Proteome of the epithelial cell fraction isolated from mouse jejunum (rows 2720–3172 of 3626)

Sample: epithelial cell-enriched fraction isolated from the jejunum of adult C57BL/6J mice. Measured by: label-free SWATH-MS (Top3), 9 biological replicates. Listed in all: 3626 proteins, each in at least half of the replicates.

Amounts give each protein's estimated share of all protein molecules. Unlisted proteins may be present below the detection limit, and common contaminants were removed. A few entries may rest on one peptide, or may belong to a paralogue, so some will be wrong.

symbol	accession	protein name	amount (ppm)
Racgap1	Q9WVM1	Rac GTPase-activating protein 1	37
Tubb1	A2AQ07	Tubulin beta-1 chain	37
Gm2a	Q60648	Ganglioside GM2 activator	37
Ube3a	O08759	Ubiquitin-protein ligase E3A	37
Tbl3	Q8C4J7	Transducin beta-like protein 3	37
Stam	P70297	Signal transducing adapter molecule 1	37
Pds5a	Q6A026	Sister chromatid cohesion protein PDS5 homolog A	37
Casp6	O08738	Caspase-6	37
Rras	P10833	Ras-related protein R-Ras	37
Rcn2	Q8BP92	Reticulocalbin-2	37
Aqr	Q8CFQ3	RNA helicase aquarius	37
Dcaf13	Q6PAC3	DDB1- and CUL4-associated factor 13	37
Cit	P49025	Citron Rho-interacting kinase	37
Edf1	Q9JMG1	Endothelial differentiation-related factor 1	37
Dars2	Q8BIP0	Aspartate--tRNA ligase, mitochondrial	37
Slc51a	Q8R000	Organic solute transporter subunit alpha	37
Dusp3	Q9D7X3	Dual specificity protein phosphatase 3	37
Patj	Q63ZW7	InaD-like protein	37
Rela	Q04207	Transcription factor p65	37
Epha2	Q03145	Ephrin type-A receptor 2	37
Mrpl20	Q9CQL4	Large ribosomal subunit protein bL20m	36
Krr1	Q8BGA5	KRR1 small subunit processome component homolog	36
Ube2c	Q9D1C1	Ubiquitin-conjugating enzyme E2 C	36
Tom1l2	Q5SRX1	TOM1-like protein 2	36
Hopx	Q8R1H0	Homeodomain-only protein	36
Prom1	O54990	Prominin-1	36
Aga	Q64191	N(4)-(beta-N-acetylglucosaminyl)-L-asparaginase	36
Clic6	Q8BHB9	Chloride intracellular channel protein 6	36
Fbn1	Q61554	Fibrillin-1	36
Swap70	Q6A028	Switch-associated protein 70	36
Sfxn3	Q91V61	Sideroflexin-3	36
Gprc5a	Q8BHL4	Retinoic acid-induced protein 3	36
Syne1	Q6ZWR6	Nesprin-1	36
Acad10	Q8K370	Acyl-CoA dehydrogenase family member 10	36
Smap2	Q7TN29	Stromal membrane-associated protein 2	36
Chchd1	Q9CQA6	Small ribosomal subunit protein mS37	36
Pard6b	Q9JK83	Partitioning defective 6 homolog beta	36
Stx8	O88983	Syntaxin-8	36
Pdcd11	Q6NS46	Protein RRP5 homolog	36
Glul	P15105	Glutamine synthetase	36
Tbcc	Q8VCN9	Tubulin-specific chaperone C	36
Imp3	Q921Y2	U3 small nucleolar ribonucleoprotein protein IMP3	36
Ubqln4	Q99NB8	Ubiquilin-4	36
Tppp	Q7TQD2	Tubulin polymerization-promoting protein	35
Mdp1	Q9D967	Magnesium-dependent phosphatase 1	35
Strn	O55106	Striatin	35
Cd151	O35566	CD151 antigen	35
Cbx1	P83917	Chromobox protein homolog 1	35
Ncor1	Q60974	Nuclear receptor corepressor 1	35
Gnpnat1	Q9JK38	Glucosamine 6-phosphate N-acetyltransferase	35
Pola2	P33611	DNA polymerase alpha subunit B	35
Pnliprp2	P17892	Pancreatic lipase-related protein 2	35
Cobll1	Q3UMF0	Cordon-bleu protein-like 1	35
Dcun1d1	Q9QZ73	DCN1-like protein 1	35
Abr	Q5SSL4	Active breakpoint cluster region-related protein	35
Ilk	O55222	Scaffold protein ILK	35
Ivns1abp	Q920Q8	Influenza virus NS1A-binding protein homolog	35
Slc26a6	Q8CIW6	Solute carrier family 26 member 6	35
Ccl6	P27784	C-C motif chemokine 6	35
Msi2	Q920Q6	RNA-binding protein Musashi homolog 2	35
Guk1	Q64520	Guanylate kinase	35
Nemf	Q8CCP0	Ribosome quality control complex subunit NEMF	35
Rsu1	Q01730	Ras suppressor protein 1	35
Cfl2	P45591	Cofilin-2	35
Tmem41b	Q8K1A5	Transmembrane protein 41B	35
Specc1	Q5SXY1	Cytospin-B	35
Uchl1	Q9R0P9	Ubiquitin carboxyl-terminal hydrolase isozyme L1	35
Rad50	P70388	DNA repair protein RAD50	35
Bysl	O54825	Bystin	34
Kmt2a	P55200	Histone-lysine N-methyltransferase 2A	34
Lzic	Q8K3C3	Protein LZIC	34
Ncaph	Q8C156	Condensin complex subunit 2	34
Rai14	Q9EP71	Ankycorbin	34
Cr1l	Q64735	Complement component receptor 1-like protein	34
Ccdc9	Q8VC31	Coiled-coil domain-containing protein 9	34
Tnpo3	Q6P2B1	Transportin-3	34
Ak4	Q9WUR9	Adenylate kinase 4, mitochondrial	34
Tk1	P04184	Thymidine kinase, cytosolic	34
Ufc1	Q9CR09	Ubiquitin-fold modifier-conjugating enzyme 1	34
Cryz	P47199	Quinone oxidoreductase	34
Hypk	Q9CR41	Huntingtin-interacting protein K	34
Pold2	O35654	DNA polymerase delta subunit 2	34
Supt6h	Q62383	Transcription elongation factor SPT6	34
Rp2	Q9EPK2	Protein XRP2	34
Lmod1	Q8BVA4	Leiomodin-1	33
Rhoc	Q62159	Rho-related GTP-binding protein RhoC	33
Tor1aip1	Q921T2	Torsin-1A-interacting protein 1	33
Xpo4	Q9ESJ0	Exportin-4	33
Tuba1c	P68373	Tubulin alpha-1C chain	33
Rab27a	Q9ERI2	Ras-related protein Rab-27A	33
Pea15	Q62048	Astrocytic phosphoprotein PEA-15	33
Mbd3	Q9Z2D8	Methyl-CpG-binding domain protein 3	33
Rbm12	Q8R4X3	RNA-binding protein 12	33
Tmprss4	Q8VCA5	Transmembrane protease serine 4	33
Prrc1	Q3UPH1	Protein PRRC1	33
Tbc1d15	Q9CXF4	TBC1 domain family member 15	33
Adrm1	Q9JKV1	Proteasomal ubiquitin receptor ADRM1	33
Sco2	Q8VCL2	Protein SCO2 homolog, mitochondrial	33
Slc7a1	Q09143	High affinity cationic amino acid transporter 1	33
Fam98a	Q3TJZ6	Protein FAM98A	32
Serpina1e	Q00898	Alpha-1-antitrypsin 1-5	32
Lyar	Q08288	Cell growth-regulating nucleolar protein	32
Vkorc1	Q9CRC0	Vitamin K epoxide reductase complex subunit 1	32
Adnp	Q9Z103	Activity-dependent neuroprotector homeobox protein	32
Fbxo22	Q78JE5	F-box only protein 22	32
Hat1	Q8BY71	Histone acetyltransferase type B catalytic subunit	32
Spg7	Q3ULF4	Mitochondrial inner membrane m-AAA protease component paraplegin	32
Galk2	Q68FH4	N-acetylgalactosamine kinase	32
Ciapin1	Q8WTY4	Anamorsin	32
Mboat7	Q8CHK3	Membrane-bound acylglycerophosphatidylinositol O-acyltransferase MBOAT7	32
Npepl1	Q6NSR8	Probable aminopeptidase NPEPL1	32
Nceh1	Q8BLF1	Neutral cholesterol ester hydrolase 1	32
Tomm20	Q9DCC8	Mitochondrial import receptor subunit TOM20 homolog	32
Stau1	Q9Z108	Double-stranded RNA-binding protein Staufen homolog 1	32
Sntb2	Q61235	Beta-2-syntrophin	32
Luc7l	Q9CYI4	Putative RNA-binding protein Luc7-like 1	32
Ddhd2	Q80Y98	Triacylglycerol hydrolase DDHD2	32
Myadm	O35682	Myeloid-associated differentiation marker	32
Actn2	Q9JI91	Alpha-actinin-2	32
Hsd17b7	O88736	3-keto-steroid reductase/17-beta-hydroxysteroid dehydrogenase 7	32
Bcam	Q9R069	Basal cell adhesion molecule	32
Nit1	Q8VDK1	Deaminated glutathione amidase	31
Mrpl27	Q99N92	Large ribosomal subunit protein bL27m	31
Abcb8	Q9CXJ4	Mitochondrial potassium channel ATP-binding subunit	31
Kdm5b	Q80Y84	Lysine-specific demethylase 5B	31
Slk	O54988	STE20-like serine/threonine-protein kinase	31
Echdc2	Q3TLP5	Enoyl-CoA hydratase domain-containing protein 2, mitochondrial	31
Oga	Q9EQQ9	Protein O-GlcNAcase	31
Smchd1	Q6P5D8	Structural maintenance of chromosomes flexible hinge domain-containing protein 1	31
Naa10	Q9QY36	N-alpha-acetyltransferase 10	31
Prcp	Q7TMR0	Lysosomal Pro-X carboxypeptidase	31
Setd3	Q91WC0	Actin-histidine N-methyltransferase	31
Cc2d1b	Q8BRN9	Coiled-coil and C2 domain-containing protein 1B	31
Zc3h18	Q0P678	Zinc finger CCCH domain-containing protein 18	31
Rps19bp1	Q8C6B9	Active regulator of SIRT1	31
Igkc	P01837	Immunoglobulin kappa constant	31
Dnttip2	Q8R2M2	Deoxynucleotidyltransferase terminal-interacting protein 2	31
Kank2	Q8BX02	KN motif and ankyrin repeat domain-containing protein 2	31
Pym1	Q8CHP5	Partner of Y14 and mago	31
Mov10	P23249	Putative helicase MOV-10	31
Acot1	O55137	Acyl-coenzyme A thioesterase 1	31
Surf1	P09925	Surfeit locus protein 1	31
Atp6v0a2	P15920	V-type proton ATPase 116 kDa subunit a 2	31
Sarg	Q8BI29	Specifically androgen-regulated gene protein	30
Knop1	Q9Z2Q2	Lysine-rich nucleolar protein 1	30
Inf2	Q0GNC1	Inverted formin-2	30
Arhgap27	A2AB59	Rho GTPase-activating protein 27	30
Ly75	Q60767	Lymphocyte antigen 75	30
Utp4	Q8R2N2	U3 small nucleolar RNA-associated protein 4 homolog	30
Marcks	P26645	Myristoylated alanine-rich C-kinase substrate	30
Tm9sf1	Q9DBU0	Transmembrane 9 superfamily member 1	30
Nhsl3	A2A7S8	NHS-like protein 3	30
Ptgs1	P22437	Prostaglandin G/H synthase 1	30
Atp6v0c	P63082	V-type proton ATPase 16 kDa proteolipid subunit c	30
Ppm1b	P36993	Protein phosphatase 1B	30
Phactr4	Q501J7	Phosphatase and actin regulator 4	30
Trappc2	Q9CQP2	Trafficking protein particle complex subunit 2	30
Dnajc19	Q9CQV7	Mitochondrial import inner membrane translocase subunit TIM14	30
Gpx3	P46412	Glutathione peroxidase 3	30
Oxa1l	Q8BGA9	Mitochondrial inner membrane protein OXA1L	30
mt-Co3	P00416	Cytochrome c oxidase subunit 3	30
Eif1a	Q60872	Eukaryotic translation initiation factor 1A	30
Uba5	Q8VE47	Ubiquitin-like modifier-activating enzyme 5	30
Pfkm	P47857	ATP-dependent 6-phosphofructokinase, muscle type	30
Bcat1	P24288	Branched-chain-amino-acid aminotransferase, cytosolic	30
Dynlt1	P51807	Dynein light chain Tctex-type 1	30
Mgat4c	Q9D306	Alpha-1,3-mannosyl-glycoprotein 4-beta-N-acetylglucosaminyltransferase C	30
Cul5	Q9D5V5	Cullin-5	30
Trmt6	Q8CE96	tRNA (adenine(58)-N(1))-methyltransferase non-catalytic subunit TRM6	30
Acp5	Q05117	Tartrate-resistant acid phosphatase type 5	29
Aup1	P70295	Lipid droplet-regulating VLDL assembly factor AUP1	29
Fam20b	Q8VCS3	Glycosaminoglycan xylosylkinase	29
Larp4b	Q6A0A2	La-related protein 4B	29
Serpina1d	Q00897	Alpha-1-antitrypsin 1-4	29
Fdft1	P53798	Squalene synthase	29
Lims1	Q99JW4	LIM and senescent cell antigen-like-containing domain protein 1	29
Agfg1	Q8K2K6	Arf-GAP domain and FG repeat-containing protein 1	29
Znf706	Q9D115	Zinc finger protein 706	29
Ube2r2	Q6ZWZ2	Ubiquitin-conjugating enzyme E2 R2	29
Acox3	Q9EPL9	Peroxisomal acyl-coenzyme A oxidase 3	29
Aoc3	O70423	Amine oxidase [copper-containing] 3	29
Amdhd2	Q8JZV7	N-acetylglucosamine-6-phosphate deacetylase	29
Tgfb1i1	Q62219	Transforming growth factor beta-1-induced transcript 1 protein	29
Polr2g	P62488	DNA-directed RNA polymerase II subunit RPB7	29
Naa25	Q8BWZ3	N-alpha-acetyltransferase 25, NatB auxiliary subunit	29
Drap1	Q9D6N5	Dr1-associated corepressor	29
Syap1	Q9D5V6	Synapse-associated protein 1	29
Myo1b	P46735	Unconventional myosin-Ib	29
Slc5a8	Q8BYF6	Sodium-coupled monocarboxylate transporter 1	28
Ctr9	Q62018	RNA polymerase-associated protein CTR9 homolog	28
Lrpap1	P55302	Alpha-2-macroglobulin receptor-associated protein	28
Vkorc1l1	Q6TEK5	Vitamin K epoxide reductase complex subunit 1-like protein 1	28
Dr1	Q91WV0	Protein Dr1	28
Prkag1	O54950	5'-AMP-activated protein kinase subunit gamma-1	28
Pofut1	Q91ZW2	GDP-fucose protein O-fucosyltransferase 1	28
Pgpep1	Q9ESW8	Pyroglutamyl-peptidase 1	28
Pum1	Q80U78	Pumilio homolog 1	28
Uqcc1	Q9CWU6	Ubiquinol-cytochrome c reductase complex assembly factor 1	28
Rab3d	P35276	Ras-related protein Rab-3D	28
Arrb1	Q8BWG8	Beta-arrestin-1	28
Pigt	Q8BXQ2	GPI-anchor transamidase component PIGT	28
Ublcp1	Q8BGR9	Ubiquitin-like domain-containing CTD phosphatase 1	28
Slc35f2	Q7TML3	Solute carrier family 35 member F2	28
Esrp1	Q3US41	Epithelial splicing regulatory protein 1	28
Pigu	Q8K358	GPI-anchor transamidase component PIGU	28
Osbp	Q3B7Z2	Oxysterol-binding protein 1	28
Riox1	Q9JJF3	Ribosomal oxygenase 1	27
Numb	Q9QZS3	Protein numb homolog	27
Nagk	Q9QZ08	N-acetyl-D-glucosamine kinase	27
Csnk1d	Q9DC28	Casein kinase I isoform delta	27
Mtus1	Q5HZI1	Microtubule-associated tumor suppressor 1 homolog	27
Srxn1	Q9D975	Sulfiredoxin-1	27
Mrps24	Q9CQV5	Small ribosomal subunit protein uS3m	27
Gpkow	Q56A08	G-patch domain and KOW motifs-containing protein	27
Lnpk	Q7TQ95	Endoplasmic reticulum junction formation protein lunapark	27
Sdcbp2	Q99JZ0	Syntenin-2	27
Tppp3	Q9CRB6	Tubulin polymerization-promoting protein family member 3	27
Jagn1	Q5XKN4	Protein jagunal homolog 1	27
Isy1	Q69ZQ2	Pre-mRNA-splicing factor ISY1 homolog	27
Ubl5	Q9EPV8	Ubiquitin-like protein 5	27
Flot2	Q60634	Flotillin-2	27
Dnajb4	Q9D832	DnaJ homolog subfamily B member 4	27
Gal3st2	Q6XQH0	Galactose-3-O-sulfotransferase 2	27
Znf638	Q61464	Zinc finger protein 638	26
Flot1	O08917	Flotillin-1	26
B3gnt3	Q5JCS9	N-acetyllactosaminide beta-1,3-N-acetylglucosaminyltransferase 3	26
Nmt2	O70311	Glycylpeptide N-tetradecanoyltransferase 2	26
Rabif	Q91X96	Guanine nucleotide exchange factor MSS4	26
Strn3	Q9ERG2	Striatin-3	26
Fah	P35505	Fumarylacetoacetase	26
Fhod1	Q6P9Q4	FH1/FH2 domain-containing protein 1	26
Bles03	Q8VD62	UPF0696 protein C11orf68 homolog	26
Mfsd10	Q9D2V8	Major facilitator superfamily domain-containing protein 10	26
Ralb	Q9JIW9	Ras-related protein Ral-B	26
Actr1b	Q8R5C5	Beta-centractin	26
Adprh	P54923	ADP-ribosylhydrolase ARH1	26
Tdrd1	Q99MV1	Tudor domain-containing protein 1	26
Ppwd1	Q8CEC6	Peptidylprolyl isomerase domain and WD repeat-containing protein 1	26
Nup210	Q9QY81	Nuclear pore membrane glycoprotein 210	26
Nol7	Q9D7Z3	U3 small nucleolar RNA-associated protein NOL7	26
Bccip	Q9CWI3	BRCA2 and CDKN1A-interacting protein	26
Ddx56	Q9D0R4	Probable ATP-dependent RNA helicase DDX56	26
Yipf4	Q8C407	Protein YIPF4	26
Fbln1	Q08879	Fibulin-1	26
Exosc6	Q8BTW3	Exosome complex component MTR3	26
Dennd4c	A6H8H2	DENN domain-containing protein 4C	26
Enpp5	Q9EQG7	Ectonucleotide pyrophosphatase/phosphodiesterase family member 5	26
Ccdc61	Q3UJV1	Centrosomal protein CCDC61	26
Nav1	Q8CH77	Neuron navigator 1	26
Xylb	Q3TNA1	Xylulose kinase	26
Plod3	Q9R0E1	Multifunctional procollagen lysine hydroxylase and glycosyltransferase LH3	26
Ccdc43	Q9CR29	Coiled-coil domain-containing protein 43	26
Prph	P15331	Peripherin	26
Use1	Q9CQ56	Vesicle transport protein USE1	26
Nhlrc2	Q8BZW8	NHL repeat-containing protein 2	25
Kif23	E9Q5G3	Kinesin-like protein KIF23	25
Tsen34	Q8BMZ5	tRNA-splicing endonuclease subunit Sen34	25
Ppp1r12b	Q8BG95	Protein phosphatase 1 regulatory subunit 12B	25
Mcts1	Q9DB27	Malignant T-cell-amplified sequence 1	25
Yap1	P46938	Transcriptional coactivator YAP1	25
Ipo9	Q91YE6	Importin-9	25
Hspa1l	P16627	Heat shock 70 kDa protein 1-like	25
Nufip2	Q5F2E7	FMR1-interacting protein NUFIP2	25
Rbpj	P31266	Recombining binding protein suppressor of hairless	25
Farp1	F8VPU2	FERM, ARHGEF and pleckstrin domain-containing protein 1	25
Apoc3	P33622	Apolipoprotein C-III	25
Coq5	Q9CXI0	2-methoxy-6-polyprenyl-1,4-benzoquinol methylase, mitochondrial	25
Kdelr1	Q99JH8	ER lumen protein-retaining receptor 1	25
Rdx	P26043	Radixin	25
Wdr4	Q9EP82	tRNA (guanine-N(7)-)-methyltransferase non-catalytic subunit WDR4	25
Ly9	Q01965	T-lymphocyte surface antigen Ly-9	25
Pygm	Q9WUB3	Glycogen phosphorylase, muscle form	25
Yars2	Q8BYL4	Tyrosine--tRNA ligase, mitochondrial	25
Tars3	Q8BLY2	Threonine--tRNA ligase 2, cytoplasmic	25
Eefsec	Q9JHW4	Selenocysteine-specific elongation factor	25
Arpp19	P56212	cAMP-regulated phosphoprotein 19	25
Rwdd1	Q9CQK7	RWD domain-containing protein 1	25
Sema7a	Q9QUR8	Semaphorin-7A	25
Gopc	Q8BH60	Golgi-associated PDZ and coiled-coil motif-containing protein	24
Mcrip1	Q3UGS4	Mapk-regulated corepressor-interacting protein 1	24
Col15a1	O35206	Collagen alpha-1(XV) chain	24
Stk38	Q91VJ4	Serine/threonine-protein kinase 38	24
Prkci	Q62074	Protein kinase C iota type	24
Fhl3	Q9R059	Four and a half LIM domains protein 3	24
Cyp3a11	Q64459	Cytochrome P450 3A11	24
Nr3c1	P06537	Glucocorticoid receptor	24
Csk	P41241	Tyrosine-protein kinase CSK	24
Acy3	Q91XE4	N-acyl-aromatic-L-amino acid amidohydrolase (carboxylate-forming)	24
Afg1l	Q3V384	AFG1-like ATPase	24
Plpp2	Q9DAX2	Phospholipid phosphatase 2	24
Sumo2	P61957	Small ubiquitin-related modifier 2	24
Vps37c	Q8R105	Vacuolar protein sorting-associated protein 37C	24
Cebpz	P53569	CCAAT/enhancer-binding protein zeta	24
Ube2a	Q9Z255	Ubiquitin-conjugating enzyme E2 A	24
Celf2	Q9Z0H4	CUGBP Elav-like family member 2	24
Vwa1	Q8R2Z5	von Willebrand factor A domain-containing protein 1	24
Zdhhc13	Q9CWU2	Palmitoyltransferase ZDHHC13	24
Supv3l1	Q80YD1	ATP-dependent RNA helicase SUPV3L1, mitochondrial	24
Ppip5k2	Q6ZQB6	Inositol hexakisphosphate and diphosphoinositol-pentakisphosphate kinase 2	24
Reep5	Q60870	Receptor expression-enhancing protein 5	24
Txn2	P97493	Thioredoxin, mitochondrial	24
Nmi	O35309	N-myc-interactor	24
Brix1	Q9DCA5	Ribosome biogenesis protein BRX1 homolog	24
Ahsg	P29699	Alpha-2-HS-glycoprotein	24
Mrps31	Q61733	Small ribosomal subunit protein mS31	24
Hsdl2	Q2TPA8	Hydroxysteroid dehydrogenase-like protein 2	24
Cox15	Q8BJ03	Heme A synthase COX15	24
Ccdc124	Q9D8X2	Coiled-coil domain-containing protein 124	24
Rnf181	Q9CY62	E3 ubiquitin-protein ligase RNF181	23
Ptk7	Q8BKG3	Inactive tyrosine-protein kinase 7	23
Nip7	Q9CXK8	60S ribosome subunit biogenesis protein NIP7 homolog	23
Ccdc93	Q7TQK5	Coiled-coil domain-containing protein 93	23
Csrp2	P97314	Cysteine and glycine-rich protein 2	23
Sigmar1	O55242	Sigma non-opioid intracellular receptor 1	23
Fdxr	Q61578	NADPH:adrenodoxin oxidoreductase, mitochondrial	23
Vtn	P29788	Vitronectin	23
Rpp30	O88796	Ribonuclease P protein subunit p30	23
Nqo2	Q9JI75	Ribosyldihydronicotinamide dehydrogenase [quinone]	23
Niban1	Q3UW53	Protein Niban 1	23
Micos10	Q7TNS2	MICOS complex subunit Mic10	23
Bckdha	P50136	2-oxoisovalerate dehydrogenase subunit alpha, mitochondrial	23
Cdk6	Q64261	Cyclin-dependent kinase 6	23
Esrp2	Q8K0G8	Epithelial splicing regulatory protein 2	23
Wdr3	Q8BHB4	WD repeat-containing protein 3	23
Carm1	Q9WVG6	Histone-arginine methyltransferase CARM1	23
Alg2	Q9DBE8	Alpha-1,3/1,6-mannosyltransferase ALG2	23
Phldb1	Q6PDH0	Pleckstrin homology-like domain family B member 1	23
Cyb5r1	Q9DB73	NADH-cytochrome b5 reductase 1	23
Dnph1	Q80VJ3	5-hydroxymethyl-dUMP N-hydrolase	23
Chmp6	P0C0A3	Charged multivesicular body protein 6	23
Nudt4	Q8R2U6	Diphosphoinositol polyphosphate phosphohydrolase 2	23
Lsm12	Q9D0R8	Protein LSM12	23
Nhlrc3	Q8CCH2	NHL repeat-containing protein 3	23
Mlycd	Q99J39	Malonyl-CoA decarboxylase, mitochondrial	22
Thoc1	Q8R3N6	THO complex subunit 1	22
Cops5	O35864	COP9 signalosome complex subunit 5	22
Zc3h11a	Q6NZF1	Zinc finger CCCH domain-containing protein 11A	22
Gpx4	O70325	Phospholipid hydroperoxide glutathione peroxidase GPX4	22
Atxn10	P28658	Ataxin-10	22
Pin1	Q9QUR7	Peptidyl-prolyl cis-trans isomerase NIMA-interacting 1	22
Serpinb5	P70124	Serpin B5	22
Fat3	Q8BNA6	Protocadherin Fat 3	22
Glmp	Q9JHJ3	Glycosylated lysosomal membrane protein	22
L1cam	P11627	Neural cell adhesion molecule L1	22
Fahd2a	Q3TC72	Oxaloacetate tautomerase Fahd2a, mitochondrial	22
Srpk1	O70551	SRSF protein kinase 1	22
Unc45a	Q99KD5	Protein unc-45 homolog A	22
Trip13	Q3UA06	Pachytene checkpoint protein 2 homolog	22
Cers2	Q924Z4	Ceramide synthase 2	22
Brcc3	P46737	Lys-63-specific deubiquitinase BRCC36	22
Ncam1	P13595	Neural cell adhesion molecule 1	22
Clybl	Q8R4N0	Citramalyl-CoA lyase, mitochondrial	22
Fcho2	Q3UQN2	F-BAR domain only protein 2	22
Eif2b5	Q8CHW4	Translation initiation factor eIF2B subunit epsilon	22
Tmem45b	Q8VCZ2	Transmembrane protein 45B	22
Nae1	Q8VBW6	NEDD8-activating enzyme E1 regulatory subunit	22
Trmt2a	Q8BNV1	tRNA (uracil-5-)-methyltransferase homolog A	22
Ddx24	Q9ESV0	ATP-dependent RNA helicase DDX24	22
Commd2	Q8BXC6	COMM domain-containing protein 2	22
Pts	Q9R1Z7	6-pyruvoyl tetrahydrobiopterin synthase	21
P01631	P01631	Ig kappa chain V-II region 26-10	21
Ube2v1	Q9CZY3	Ubiquitin-conjugating enzyme E2 variant 1	21
Ndrg2	Q9QYG0	Protein NDRG2	21
Rraga	Q80X95	Ras-related GTP-binding protein A	21
Pex3	Q9QXY9	Peroxisomal biogenesis factor 3	21
Tmed3	Q78IS1	Transmembrane emp24 domain-containing protein 3	21
Utp14a	Q640M1	U3 small nucleolar RNA-associated protein 14 homolog A	21
S100a11	P50543	Protein S100-A11	21
Mrpl3	Q99N95	Large ribosomal subunit protein uL3m	21
Lmf2	Q8C3X8	Lipase maturation factor 2	21
Mtnd5	P03921	NADH-ubiquinone oxidoreductase chain 5	21
Nmral1	Q8K2T1	NmrA-like family domain-containing protein 1	21
Sun2	Q8BJS4	SUN domain-containing protein 2	21
Ppp4r3a	Q6P2K6	Serine/threonine-protein phosphatase 4 regulatory subunit 3A	21
Ppcs	Q8VDG5	Phosphopantothenate--cysteine ligase	21
Frg1	P97376	Protein FRG1	21
Cnpy4	Q8BQ47	Protein canopy homolog 4	21
Elac2	Q80Y81	Zinc phosphodiesterase ELAC protein 2	21
Macroh2a2	Q8CCK0	Core histone macro-H2A.2	21
Gca	Q8VC88	Grancalcin	21
Soat1	Q61263	Sterol O-acyltransferase 1	21
Smad2	Q62432	Mothers against decapentaplegic homolog 2	21
Jchain	P01592	Immunoglobulin J chain	20
Hip1r	Q9JKY5	Huntingtin-interacting protein 1-related protein	20
Hmga2	P52927	High mobility group protein HMGI-C	20
Atg7	Q9D906	Ubiquitin-like modifier-activating enzyme ATG7	20
Oxsm	Q9D404	3-oxoacyl-[acyl-carrier-protein] synthase, mitochondrial	20
Lims2	Q91XD2	LIM and senescent cell antigen-like-containing domain protein 2	20
Enoph1	Q8BGB7	Enolase-phosphatase E1	20
Cd2bp2	Q9CWK3	CD2 antigen cytoplasmic tail-binding protein 2	20
Ciao2b	Q9D187	Cytosolic iron-sulfur assembly component 2B	20
Bcl2l1	Q64373	Bcl-2-like protein 1	20
Prkar2b	P31324	cAMP-dependent protein kinase type II-beta regulatory subunit	20
Wbp2	P97765	WW domain-binding protein 2	20
Sel1l	Q9Z2G6	Protein sel-1 homolog 1	20
Czib	Q8BHG2	CXXC motif containing zinc binding protein	20
Hdgfl2	Q3UMU9	Hepatoma-derived growth factor-related protein 2	20
Nudt3	Q9JI46	Diphosphoinositol polyphosphate phosphohydrolase 1	20
Mospd2	Q9CWP6	Motile sperm domain-containing protein 2	20
Kbtbd11	Q8BNW9	Kelch repeat and BTB domain-containing protein 11	20
Scarb2	O35114	Lysosome membrane protein 2	20
Mcee	Q9D1I5	Methylmalonyl-CoA epimerase, mitochondrial	20
Zcchc8	Q9CYA6	Zinc finger CCHC domain-containing protein 8	20
Prp4k	Q61136	Serine/threonine-protein kinase PRP4 homolog	20
Adgre5	Q9Z0M6	Adhesion G protein-coupled receptor E5	20
Ampd2	Q9DBT5	AMP deaminase 2	19
Trim56	Q80VI1	E3 ubiquitin-protein ligase TRIM56	19
Creb1	Q01147	Cyclic AMP-responsive element-binding protein 1	19
Nelfa	Q8BG30	Negative elongation factor A	19
Zfr	O88532	Zinc finger RNA-binding protein	19
Bacc1	Q9DCT6	BPTF-associated chromatin complex component 1	19
Kif27	Q7M6Z4	Kinesin-like protein KIF27	19
Elp2	Q91WG4	Elongator complex protein 2	19
Ssna1	Q9JJ94	Microtubule nucleation factor SSNA1	19
Usp15	Q8R5H1	Ubiquitin carboxyl-terminal hydrolase 15	19
Fhl2	O70433	Four and a half LIM domains protein 2	19
Slc25a35	Q5SWT3	Solute carrier family 25 member 35	19
Brd4	Q9ESU6	Bromodomain-containing protein 4	19
Dus3l	Q91XI1	tRNA-dihydrouridine(47) synthase [NAD(P)(+)]-like	19
Nup43	P59235	Nucleoporin Nup43	19
Nelfe	P19426	Negative elongation factor E	19
Srek1	Q8BZX4	Splicing regulatory glutamine/lysine-rich protein 1	19
Ube4a	E9Q735	Ubiquitin conjugation factor E4 A	19
Rpl7l1	Q9D8M4	Large ribosomal subunit protein uL30-like 1	19
Rexo2	Q9D8S4	Oligoribonuclease, mitochondrial	19
Pla2g4a	P47713	Cytosolic phospholipase A2	19
Hdhd5	Q91WM2	Haloacid dehalogenase-like hydrolase domain-containing 5	19
Frk	Q922K9	Tyrosine-protein kinase FRK	19
Pakap	O54931	PALM2-AKAP2 fusion protein	19
Rbx1	P62878	E3 ubiquitin-protein ligase RBX1	19
Plin4	O88492	Perilipin-4	19
Hook3	Q8BUK6	Protein Hook homolog 3	19
Exosc5	Q9CRA8	Exosome complex component RRP46	19
Nudt2	P56380	Bis(5'-nucleosyl)-tetraphosphatase [asymmetrical]	19
Gtf2a2	Q80ZM7	Transcription initiation factor IIA subunit 2	19
Sdk1	Q3UH53	Protein sidekick-1	19
Cideb	O70303	Lipid transferase CIDEB	19
Rcor1	Q8CFE3	REST corepressor 1	19
Impdh1	P50096	Inosine-5'-monophosphate dehydrogenase 1	19
Degs2	Q8R2F2	Sphingolipid delta(4)-desaturase/C4-monooxygenase DES2	19
Rbm26	Q6NZN0	RNA-binding protein 26	18
Gal	P47212	Galanin peptides	18
Phf5a	P83870	PHD finger-like domain-containing protein 5A	18
Rap2b	P61226	Ras-related protein Rap-2b	18
Ccdc12	Q8R344	Coiled-coil domain-containing protein 12	18
Atp2b4	Q6Q477	Plasma membrane calcium-transporting ATPase 4	18
Timm17b	Q9Z0V7	Mitochondrial import inner membrane translocase subunit Tim17-B	18
Ncald	Q91X97	Neurocalcin-delta	18
Sepsecs	Q6P6M7	O-phosphoseryl-tRNA(Sec) selenium transferase	18
Gtpbp1	O08582	GTP-binding protein 1	18
Ppp4r1	Q8K2V1	Serine/threonine-protein phosphatase 4 regulatory subunit 1	18
Dynll1	P63168	Dynein light chain 1, cytoplasmic	18
Dctn6	Q9WUB4	Dynactin subunit 6	18